# Mus musculus Endog Endonuclease G, mitochondrial

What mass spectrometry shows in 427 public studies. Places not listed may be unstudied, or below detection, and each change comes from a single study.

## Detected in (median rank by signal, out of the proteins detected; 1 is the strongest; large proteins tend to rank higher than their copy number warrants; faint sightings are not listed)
- intestinal crypts; rank 240 of 4100 (1 study)
- right ventricle; rank 520 of 4800 (4 studies, 380 to 1100)
- left ventricle; rank 560 of 4700 (6 studies, 400 to 1100)
- soleus muscle; rank 660 of 4800 (5 studies, 600 to 1200)
- cardiomyocytes; rank 410 of 1800 (3 studies, 350 to 1100)
- left atrium; rank 720 of 5300 (2 studies, 420 to 1000)
- right atrium; rank 840 of 5500 (2 studies, 440 to 1200)
- heart; rank 700 of 3400 (35 studies, middle half 550 to 1000)
- primary hepatocytes; rank 850 of 4900 (2 studies, 660 to 1000)
- heart infarct border zone; rank 740 of 2900 (1 study)
- large intestine; rank 1200 of 7300 (1 study)
- heart left ventricle; rank 780 of 2900 (7 studies, 290 to 2500)
- skeletal muscle fibers; rank 670 of 1800 (1 study)
- adipose tissue; rank 1300 of 6500 (1 study)
- brown adipose tissue; rank 1100 of 4600 (9 studies, middle half 1000 to 1100)
- sublingual gland; rank 1000 of 3900 (1 study)
- liver; rank 1100 of 4800 (89 studies, middle half 850 to 1500)
- blastocyst; rank 1200 of 5200 (2 studies)
- skeletal muscle; rank 960 of 3300 (15 studies, middle half 850 to 1400)
- jejunum; rank 1400 of 6700 (2 studies, 1000 to 1800)
- gastrocnemius muscle; rank 950 of 3100 (6 studies, 800 to 1100)
- tibialis anterior muscle; rank 760 of 2000 (3 studies, 570 to 1100)
- hepatocytes; rank 1300 of 5300 (4 studies, 350 to 2000)
- midbrain; rank 1200 of 5100 (1 study)
- intestinal epithelial cells; rank 1500 of 7300 (1 study)
- triceps brachii muscle; rank 830 of 2000 (1 study)
- quadriceps muscle; rank 1300 of 4700 (2 studies, 1100 to 1500)
- kidney tubules; rank 1500 of 6100 (2 studies, 1100 to 1900)
- submandibular gland; rank 1200 of 3900 (1 study)
- astrocytes; rank 1700 of 6800 (2 studies, 1400 to 1900)
- small intestine; rank 1600 of 6000 (2 studies, 860 to 2300)
- stomach; rank 1900 of 7700 (3 studies, 1400 to 3000)
- cerebellum; rank 1700 of 6000 (7 studies, 1400 to 3100)
- primary neurons; rank 2100 of 9200 (1 study)
- muscle; rank 1300 of 3500 (2 studies, 1200 to 1500)
- distal colon; rank 1800 of 6000 (1 study)
- small intestine epithelium; rank 1500 of 4200 (2 studies, 1000 to 2000)
- proximal colon; rank 1800 of 5900 (1 study)
- glomerulus; rank 1900 of 6200 (4 studies, 1100 to 3700)
- Purkinje cells; rank 1300 of 2600 (1 study)
- diaphragm; rank 2000 of 6100 (1 study)
- kidney; rank 1900 of 5100 (25 studies, middle half 1500 to 2100)
- cardiac outflow tract; rank 2100 of 6200 (1 study)
- ileum; rank 2100 of 6100 (1 study)
- intestine; rank 2300 of 7600 (3 studies, 1900 to 2400)
- gonadal adipose tissue; rank 2200 of 6400 (1 study)
- C2C12 myotubes; rank 2000 of 5300 (2 studies)
- cecal submucosal edema; rank 1300 of 2100 (1 study)
- olfactory bulb; rank 2000 of 4800 (2 studies, 1900 to 2000)
- subcutaneous adipose tissue; rank 2300 of 6200 (2 studies, 1500 to 3000)
- nucleus accumbens; rank 2100 of 5400 (1 study)
- BMA3.1A7 cells; rank 2200 of 5500 (1 study)
- pelvis; rank 2400 of 6100 (1 study)
- activated CD4+ T cells; rank 2100 of 4600 (2 studies, 1400 to 2800)
- embryonic stem cells; rank 2300 of 5800 (10 studies, middle half 2000 to 3200)
- colon; rank 2000 of 4100 (8 studies, middle half 1600 to 2300)
- brain endothelial cells; rank 2300 of 5500 (3 studies, 1800 to 2500)
- subcutaneous white adipose tissue; rank 2400 of 6100 (3 studies, 2100 to 2900)
- osteoclasts; rank 1900 of 3400 (1 study)
- colon epithelium (Mus musculus with Citrobacter rodentium); rank 2500 of 6300 (1 study)
- naive CD4+ T cells; rank 2100 of 4200 (2 studies, 1800 to 2400)
- pancreatic islets; rank 3000 of 8400 (3 studies, 2800 to 5100)
- hypothalamus; rank 2600 of 6300 (5 studies, 1100 to 3400)
- kidney glomerulus; rank 3100 of 8800 (1 study)
- visceral adipose tissue; rank 2600 of 6300 (2 studies, 2000 to 3200)
- retina; rank 2300 of 4800 (7 studies, 1700 to 3800)
- gastric epithelial cells; rank 2200 of 4400 (1 study)
- pancreas; rank 2900 of 7400 (2 studies, 2300 to 3500)
- dentate gyrus; rank 2300 of 4700 (1 study)
- activated B cells; rank 3000 of 7800 (2 studies, 2100 to 3900)
- hippocampal neurons; rank 2900 of 7300 (2 studies, 2400 to 3500)
- splenic red pulp macrophages; rank 2800 of 6400 (1 study)
- hippocampus; rank 2800 of 6300 (16 studies, middle half 2600 to 4100)
- epididymal white adipose tissue; rank 2900 of 6700 (2 studies, 2900 to 3000)
- thoracic aorta; rank 3200 of 7900 (1 study)
- induced regulatory T cells; rank 2200 of 3800 (1 study)
- neural retina; rank 2900 of 6200 (2 studies, 2500 to 3300)
- muscle-tendon junction; rank 2100 of 3400 (1 study)
- ovary; rank 3300 of 7900 (1 study)
- primary myoblasts; rank 2900 of 6000 (1 study)
- peritoneal macrophages; rank 3100 of 6800 (1 study)
- frontal cortex; rank 2700 of 5400 (2 studies, 2600 to 2900)
- thalamus; rank 3500 of 8800 (1 study)
- spinal cord; rank 2200 of 3500 (3 studies, 1400 to 2300)
- hepatoma cells; rank 3500 of 8600 (1 study)
- femur; rank 3000 of 6200 (1 study)
- colon epithelial cells; rank 2900 of 5800 (4 studies, 1200 to 4200)
- Y1 cells; rank 2200 of 3400 (1 study)
- thymus; rank 3400 of 7900 (2 studies, 3200 to 3700)
- CD4+ T cells; rank 3100 of 6600 (6 studies, 2800 to 4200)
- Th2 cells; rank 3300 of 7200 (1 study)
- brain; rank 3000 of 6000 (22 studies, middle half 2400 to 3500)
- liver-recruited macrophages; rank 2700 of 4600 (1 study)
- T cells; rank 3300 of 6800 (2 studies, 2900 to 3600)
- CD8+ T cells; rank 3300 of 6700 (11 studies, middle half 2700 to 3500)
- striatum; rank 3100 of 6100 (6 studies, 1700 to 6100)
- pancreatic epithelial cells; rank 2900 of 5400 (1 study)
- immortalized bone marrow-derived macrophages; rank 3000 of 5700 (2 studies, 2700 to 3300)
- glomeruli; rank 4000 of 9700 (1 study)
- tendon; rank 2500 of 3600 (1 study)
- small cell lung cancer cells; rank 3100 of 5700 (1 study)
- back skin; rank 2500 of 3600 (1 study)
- gonadal white adipocytes; rank 3700 of 7600 (1 study)
- spleen B cells; rank 3200 of 5900 (2 studies, 3000 to 3500)
- BV-2 cells; rank 3300 of 6200 (3 studies, 3200 to 4200)
- late 1-cell embryo; rank 3100 of 5200 (2 studies, 3000 to 3100)
- aorta; rank 2700 of 4200 (2 studies, 2500 to 3000)
- spleen; rank 3700 of 7500 (9 studies, middle half 2300 to 4100)
- γδT17 cells; rank 3400 of 6100 (1 study)
- blood progenitor cells; rank 3900 of 8300 (1 study)
- C2C12 cells; rank 3700 of 7200 (1 study)
- lung; rank 3600 of 7000 (9 studies, middle half 2500 to 4100)
- microglia; rank 3300 of 6000 (5 studies, 1700 to 5000)
- spinal cord stem cell cultures; rank 3800 of 7700 (1 study)
- J774A.1 cells; rank 3400 of 5900 (1 study)
- sperm; rank 2800 of 4200 (1 study)
- marginal zone B cells; rank 3100 of 4900 (1 study)
- splenic marginal zone B cells; rank 3100 of 4900 (1 study)
- IMG microglial cells; rank 3900 of 7700 (2 studies, 2900 to 4800)
- cytotoxic T cells; rank 3600 of 6600 (5 studies, 3300 to 4100)
- activated splenocytes; rank 3200 of 5000 (1 study)
- hematopoietic progenitor cells; rank 3700 of 6600 (1 study)
- sciatic nerve; rank 3800 of 6700 (4 studies, 2500 to 4800)
- bone marrow; rank 4000 of 7600 (2 studies, 2100 to 5900)
- neuroblastoma tumor; rank 4300 of 8200 (2 studies, 2600 to 5900)
- embryonic fibroblasts; rank 4000 of 7300 (4 studies, 3300 to 4900)
- MIN6 cells; rank 4300 of 8300 (1 study)
- blood myeloid cells; rank 3700 of 6000 (1 study)
- MEF cells; rank 3400 of 5100 (1 study)
- MII oocytes; rank 3400 of 5200 (2 studies, 3400 to 3500)
- N9 microglia; rank 3800 of 6300 (1 study)
- colon (Mus musculus with Citrobacter rodentium); rank 3300 of 4700 (1 study)
- lung tumor; rank 3600 of 5500 (1 study)
- fibroblasts; rank 4300 of 7900 (1 study)
- late 2-cell embryo; rank 3500 of 5200 (2 studies, 3400 to 3600)
- cortical neurons; rank 4100 of 6900 (1 study)
- somites; rank 4300 of 7500 (1 study)
- B cells; rank 4100 of 6800 (2 studies, 3700 to 4500)
- cerebral cortex; rank 4100 of 6900 (4 studies, 3100 to 4700)
- dorsal root ganglion; rank 4700 of 8800 (2 studies, 4100 to 5300)
- bone marrow-derived macrophages; rank 4000 of 6500 (3 studies, 3700 to 5200)
- ML-1 cells; rank 4200 of 7000 (1 study)
- paw skin; rank 4300 of 6900 (2 studies, 3900 to 4600)
- anterior presomitic mesoderm; rank 4500 of 7500 (1 study)
- RAW264.7 cells; rank 4200 of 6200 (1 study)
- lymph node T cells; rank 4500 of 7000 (1 study)
- cortex; rank 4400 of 6700 (1 study)
- spinal cord macrophages; rank 5000 of 8400 (1 study)
- lung fibroblasts; rank 4700 of 7100 (1 study)
- testis; rank 5200 of 8600 (3 studies, 5100 to 5500)
- Hepa 1-6 cells; rank 5000 of 7800 (1 study)
- posterior presomitic mesoderm; rank 5000 of 7400 (1 study)
- forebrain; rank 5200 of 7600 (1 study)

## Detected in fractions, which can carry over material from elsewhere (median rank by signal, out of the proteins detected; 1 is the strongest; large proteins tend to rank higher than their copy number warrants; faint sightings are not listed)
- heart, mitochondria; rank 280 of 1700 (3 studies, 250 to 340)
- primary hepatocytes, culture medium; rank 530 of 2900 (1 study)
- liver, nuclear extract; rank 890 of 6500 (1 study)
- liver, mitochondria; rank 580 of 2300 (4 studies, 480 to 800)
- primary hepatocytes, insoluble fraction; rank 590 of 2200 (1 study)
- heart, membranes; rank 900 of 4900 (1 study)
- liver, cytoplasm; rank 1100 of 6600 (1 study)
- gastrocnemius muscle, soluble fraction; rank 1100 of 4300 (1 study)
- kidney, nuclear extract; rank 1600 of 7200 (1 study)
- heart left ventricle, soluble fraction; rank 1600 of 5500 (1 study)

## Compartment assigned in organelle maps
- mitochondrion; liver, E14TG2a cells

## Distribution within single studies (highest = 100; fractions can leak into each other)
- left ventricle 100, right ventricle 98, left atrium 35, right atrium 27
- kidney 100, lung 33, spleen 30
- blastocyst 100, morula 71, 8-cell embryo 40, late 1-cell embryo 27, down to late 2-cell embryo 15
- liver 100, kidney 55, brain 28
- heart 100, skeletal muscle 32, liver 25, small intestine 19, down to lung 3
- dorsal spinal cord 100, sciatic nerve 34, dorsal root ganglion 30, paw skin 29
- cerebellum 100, tectum 78, olfactory bulb 62, striatum 57, down to frontal cortex 40
- fractions of 4T1 cells: blebbisomes 100, large extracellular vesicles 2

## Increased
- 8-cell embryo vs 4-cell embryo, in mouse oocytes and preimplantation embryos: 2.2x (n=3)
- TLR9 ligand added vs none, in Rock1 knockout B cells stimulated with anti-IgM and anti-CD40, in splenic CD23+ B cells from mice, purified and stimulated in vitro: 1.3x (n=4)
- LPS plus dexamethasone vs LPS alone (24 h), in bone marrow-derived macrophages differentiated in vitro with M-CSF from C57BL/6J mice: 1.8x (n=4)
- 4 weeks vs 1 week of age, in brain of C57BL/6J mice: 2.1x (n=9)
- CD3/CD28 activation for 24 h vs non-stimulated, empty vector, in primary CD4+ T cells from mice transduced with an empty vector: 1.5x (n=4)
- CD3/CD28 activation for 48 h vs non-stimulated, empty vector, in primary CD4+ T cells from mice transduced with an empty vector: 1.6x (n=4)
- germ-free vs conventional microbiota, in cecum of adult female C57BL/6J mice: 2.9x (n=7)
- 48 h of epiblast-like cell induction vs untreated, in mouse embryonic stem cells (E14TG2a) differentiated towards epiblast-like cells: 1.7x (n=4)
- 2iL to serum/LIF for 1 day vs 2iL, in mouse E14Tg2a embryonic stem cells: 1.6x (n=3)
- epiblast-like cells (48 h differentiation) vs naive embryonic stem cells, both wild type, in epiblast-like cells differentiated for 48 h from mouse J1 embryonic stem cells vs naive mouse J1 embryonic stem cells cultured in 2i/LIF: 5.7x (n=3)
- 48 h vs 0 h, in mouse embryonic stem cell-derived gastruloids: 1.9x (n=3)
- Ant1 knockout vs wild type, in hearts of C57BL/6J mice: 2.2x (n=3)
- differentiated enterocyte-like state (Wnt inhibition with IWP-2) vs crypt-like state (Wnt stimulation with CHIR99021), in mini-gut organoids grown from mouse Lgr5+ intestinal stem cells in Matrigel: 2.4x (n=3)
- differentiated (Wnt inhibition, IWP-2) vs crypt-like (Wnt stimulation, CHIR99021), in mini-gut organoids grown in Matrigel from mouse Lgr5+ intestinal stem cells: 2.4x (n=3)
- 4 weeks vs 1 week of age, in kidney of C57BL/6J mice: 1.9x (n=10)
- NPLC0393 vs no NPLC0393, both with CCl4, in liver of male C57BL/6 mice: 1.6x (n=3)
- p62 T352A knock-in vs p62 wild type, both with hepatocyte Atg7 knockout, in cytoplasmic fraction of livers from 3-month-old C57BL/6 mice: 1.8x
- Lrrc58 knockdown vs scramble shRNA, in liver of adult male C57BL/6J mice: 1.3x (n=7)
- morula vs 8-cell embryo, in mouse oocytes and preimplantation embryos: 1.7x (n=3)
- postnatal day 5 vs day 2, in oocytes isolated from mouse ovaries: 1.6x (n=6)
- overfeeding-induced obesity vs ad libitum obesity, in conditioned medium from ex vivo cultured perigonadal adipose tissue of adult male C57BL/6J mice: 2.4x (n=5)
- 24 h 2D culture of primary hepatocytes vs whole liver, in primary hepatocytes isolated from liver of adult male C57BL/6NTac mice and 2D-cultured vs liver of adult male C57BL/6NTac mice: 2.1x (n=8)
- cold (5 °C) vs thermoneutral (30 °C), 3 weeks, in subcutaneous white adipose tissue of male C57BL/6J mice: 2.4x (n=5)

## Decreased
- activated vs naive, in primary B cells from mouse lymph nodes: 2x (n=3)
- anti-CD40 (40 h) vs naive, in B cells purified from lymph nodes of adult C57BL/6 mice: 2.1x (n=3)
- anti-CD40 + IL-4 (40 h) vs naive, in B cells purified from lymph nodes of adult C57BL/6 mice: 1.9x (n=3)
- anti-IgM (40 h) vs naive, in B cells purified from lymph nodes of adult C57BL/6 mice: 2.4x (n=3)
- anti-IgM + anti-CD40 (40 h) vs naive, in B cells purified from lymph nodes of adult C57BL/6 mice: 1.8x (n=3); this study has 2 more such comparisons
- mTOR inhibitor (2 days) vs normal E4.5, in single pre-implantation mouse embryos: 1.7x (n=5)
- sorafenib vs DMSO, in C2C12 mouse myotubes: 2.2x (n=3)
- DSS colitis day 80 vs healthy, in decellularized extracellular matrix of colon from mice: 4.1x (n=5)
- wild-type C. rodentium-attached cells (6 dpi) vs uninfected, in EpCAM+ colonic epithelial cells sorted from distal colon of C57BL/6 mice: 2.1x (n=3)
- CRM12 C. rodentium-attached cells (6 dpi) vs uninfected, in EpCAM+ colonic epithelial cells sorted from distal colon of C57BL/6 mice: 2.1x (n=3)
- Usp30 knockout vs wild type, IL-2 maintained, in in vitro activated cytotoxic T lymphocytes from mouse, maintained in IL-2: 9.9x (n=4)
- Usp30 knockout vs wild type, both restimulated with anti-CD3 for 4.5 h, in in vitro activated cytotoxic T lymphocytes from mouse, maintained in IL-2: 7.2x (n=4)
- Usp30 knockout vs wild type, both restimulated with anti-CD3 for 4.5 h plus cycloheximide, in in vitro activated cytotoxic T lymphocytes from mouse, maintained in IL-2: 11x (n=4)
- serum/LIF steady state vs 2iL ground state, in mouse E14Tg2a embryonic stem cells: 2.9x (n=3)
- 50 nM rapamycin (40 h) vs DMSO in control cells, in mouse EPP2 pancreatic cancer cells with doxycycline-induced Cas9: 1.7x (n=5)
- 50 nM rapamycin (40 h) vs DMSO in Ctu1 knockout cells, in mouse EPP2 pancreatic cancer cells with doxycycline-induced Cas9: 1.6x (n=5)
- 50 nM rapamycin (40 h) vs DMSO in Elp3 knockout cells, in mouse EPP2 pancreatic cancer cells with doxycycline-induced Cas9: 1.5x (n=5)
- muscle-specific Taz knockout vs wild type, both on high-fat diet with fish oil, in gastrocnemius muscle of adult male mice: 1.6x (n=4)
- Bud23 knockout (Mck-Cre) vs Cre-negative littermate control, in hearts of 26-day-old Bud23 fl/fl mice: 1.7x (n=3)
- Ssbp1 knockout vs control, in ultrapure mitochondria isolated from hearts of 11-week-old mice: 1.5x (n=5)
- Ssbp1 knockout vs control, in ultrapure mitochondria isolated from hearts of 17-week-old mice: 1.4x (n=5)
- heterozygous Chchd10 mutant knock-in vs wild type, in heart tissue of mice: 3.4x (n=4)
- cardiac-specific Cox10 knockout vs wild type, in heart of young mice: 1.9x (n=5)
- Polrmt knockout vs control, in Percoll-purified mitochondria from hearts of mice: 1.8x (n=9)
- Tfam knockout vs control, in Percoll-purified mitochondria from hearts of mice: 2.2x (n=2)
- Mterf4 knockout vs control, in Percoll-purified mitochondria from hearts of mice: 2.3x (n=4)
- Lrpprc knockout vs control, in Percoll-purified mitochondria from hearts of mice: 4.7x (n=3)
- Lrpprc knockout vs control at 7 weeks of age, in Percoll-purified mitochondria from hearts of mice: 2.5x (n=4)
- Barth syndrome model vs wild type, both given solvent, in heart tissue of mice: 4.9x (n=3)
- Taz knockout vs wild type, both on regular chow, in heart of mice fed regular chow or nicotinamide riboside chow: 1.9x (n=6)
- Rbm20 P635L knock-in vs wild type, in NP-40 soluble fraction of left ventricles of 14-17 week old mice: 1.3x (n=6)
- Rbm20 R636Q knock-in vs wild type, in NP-40 soluble fraction of left ventricles of 14-17 week old mice: 1.5x (n=6)
- Pam3CSK4 priming then transfected lipid IVa vs untreated, in immortalized bone-marrow-derived macrophages from mice: quantified only in Untreated (n=3)
- high-fat diet-induced obesity vs chow-fed control, in inguinal white adipose tissue of adult male C57BL/6J mice: 2.6x (n=5)
- hepatocyte-specific HyD-LIR-Venus expression (Alb-Cre) vs HyD-LIR flox/flox control without Cre, in livers of 5-week-old HyD-LIR flox/flox mice: 1.9x
- high-fat diet alternating with ketogenic diet vs high-fat diet alone, in liver of adult male C57BL/6J mice: 1.7x (n=2)
- hepatocyte Tsc1 knockout with RagA GTP vs wild type, in livers of adult female mice after 24 h fasting: 1.8x (n=4)
- hepatocyte-specific Atg7 knockout vs control, in cytoplasmic fraction of livers from 3-month-old C57BL/6 mice: 1.8x
- hepatocyte Atg7 knockout with p62 S351A vs control, in cytoplasmic fraction of livers from 3-month-old C57BL/6 mice: 1.7x
- tetrathiomolybdate (48 h) vs untreated, in mouse EO771.ML1 mammary tumour cells: 1.3x
- postnatal day 15 vs day 10, in oocytes isolated from mouse ovaries: 2.1x (n=6)
- Mfn2 knockout vs control, at 8 weeks, in YFP-high sorted Purkinje neurons of mice: 1.6x (n=3)
- heat stress vs control, in mouse RAW264.7 macrophage cells: 4.1x (n=3)
- Psmb7 knockout vs ROSA control knockout, untreated, in RAW264.7-Dox-Cas9 mouse macrophage cells with Cas9 induced by doxycycline: 1.5x (n=3)
- Psmb7 knockout vs ROSA control knockout, both stimulated with LPS, in RAW264.7-Dox-Cas9 mouse macrophage cells with Cas9 induced by doxycycline: 1.5x (n=3)
- Pkp2 conditional knockout vs control, in right ventricle of mice: 1.9x (n=5)
- early diplotene vs late pachytene spermatocytes, in sorted male germ cells from mouse testis: 12x (n=3)

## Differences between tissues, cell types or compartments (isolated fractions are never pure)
- cerebellum vs frontal cortex, in Mus musculus: 2.5x higher (n=8)
- dorsal spinal cord vs dorsal root ganglia, in Mus musculus: 3.3x higher (n=6)
- heart vs skeletal muscle mitochondria, fed, in Mus musculus mitochondria: 2.4x lower (n=5)
- kidney vs liver, in Mus musculus mitochondria: 3.5x lower (n=5)
- kidney vs brain, in Mus musculus: 1.9x higher (n=2)
- kidney vs liver, ZT4, in Mus musculus nuclear extract: 2.2x lower (n=3)
- kidney vs liver, ZT7, in Mus musculus nuclear extract: 2.3x lower (n=3)
- kidney vs liver, ZT10, in Mus musculus nuclear extract: 2.7x lower (n=3)
- left atrium vs left ventricle, in heart tissue of mice: 2.5x lower (n=3)
- Lgr5-high cells vs Lgr5-low cells, in Mus musculus: 1.9x lower (n=12)
- liver vs heart, in Mus musculus mitochondria: 3.4x higher (n=5)
- lobule layer 8 vs lobule layer 1, in hepatocytes sorted by CD73 and E-cadherin from mouse liver: 2x higher (n=5)
- liver vs brain, in Mus musculus: 3.5x higher (n=2)
- lung vs kidney, in Mus musculus: 3.5x lower (n=3)
- lung vs liver, ZT7, in Mus musculus nuclear extract: 13x lower (n=3)
- lung vs liver, ZT10, in Mus musculus nuclear extract: 18x lower (n=3)
- outer nuclear layer vs photoreceptor segments, in control mice, in Mus musculus: 22x lower (n=6)
- right atrium vs right ventricle, in heart tissue of mice: 3.4x lower (n=3)
- epithelial cell-enriched fraction vs whole jejunum tissue, in Mus musculus: 1.8x higher (n=9)
- thymus vs spleen, in Mus musculus: quantified only in spleen (n=3)